**Mytilus galloprovincialis MGAL_10B003470 – Prohibitin**

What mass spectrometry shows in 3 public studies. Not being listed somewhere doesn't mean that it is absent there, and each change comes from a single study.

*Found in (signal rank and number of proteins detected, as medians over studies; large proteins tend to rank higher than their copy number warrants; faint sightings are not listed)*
- oocytes [#99 of 2700 (1 study)]
- gill [#320 of 3600 (1 study)]
- hemocytes [#420 of 1100 (1 study)]